**Probable maltose O-acetyltransferase (maa) in Bacillus subtilis**

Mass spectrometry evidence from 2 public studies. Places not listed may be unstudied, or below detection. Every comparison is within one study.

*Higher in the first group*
• rsbRA and rsbS stop codons with other stressosome component deletions vs wild type, untreated — Bacillus subtilis PY79 cells with stop codons in rsbRA and rsbS and deletion of other stressosome components vs Bacillus subtilis PY79 wild-type cells — quantified only in Stop untreated (n=3)
• 32 h vs 8 h of biofilm growth — pellicle biofilm of Bacillus subtilis NCIB 3610 — 2.4× (n=3)

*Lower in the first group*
• 3% ethanol (60 min) vs untreated, in rsbRA/rsbS stop-codon strain — Bacillus subtilis PY79 cells with stop codons in rsbRA and rsbS and deletion of other stressosome components — quantified only in Stop untreated (n=3)